**SLC27A3, long-chain-fatty-acid--CoA ligase, Sus scrofa**

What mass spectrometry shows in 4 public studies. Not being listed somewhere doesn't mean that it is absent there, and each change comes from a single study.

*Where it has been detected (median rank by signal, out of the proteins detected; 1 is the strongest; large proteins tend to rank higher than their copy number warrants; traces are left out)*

• stomach fundus; no. 1300 of 2400 (1 study)
• pituitary gland; no. 3200 of 6400 (1 study)
• pancreas; no. 3800 of 6500 (2 studies, 3700 to 4000)